== GCP3 (Gamma-tubulin complex component 3), Arabidopsis thaliana [Q9FG37] ==

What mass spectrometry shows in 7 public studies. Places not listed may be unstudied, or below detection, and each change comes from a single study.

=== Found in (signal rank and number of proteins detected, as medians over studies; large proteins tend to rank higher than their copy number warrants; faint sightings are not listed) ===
root	#1800 of 6600 (3 studies, 1100 to 3600)
seed	#2700 of 7800 (1 study)
whole plant	#3800 of 8500 (2 studies, 3100 to 4400)

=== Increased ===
imbibed (48 h) vs freshly harvested seeds, polysomal fraction — seeds of Arabidopsis thaliana accession Col-0 — 3.6x (n=3)